**ATP1A1 Sodium/potassium-transporting ATPase subunit alpha in Chlorocebus sabaeus [A0A0D9S647]**

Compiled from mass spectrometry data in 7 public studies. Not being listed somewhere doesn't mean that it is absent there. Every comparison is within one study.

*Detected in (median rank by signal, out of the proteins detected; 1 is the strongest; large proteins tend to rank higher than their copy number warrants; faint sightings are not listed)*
* COS-7 cells  no. 240 of 7900 (1 study)
* Vero E6 cells  no. 290 of 5100 (2 studies, 160 to 410)
* Vero E6 cells (Chlorocebus sabaeus with Severe acute respiratory syndrome coronavirus 2)  no. 250 of 2900 (6 studies, 150 to 1200)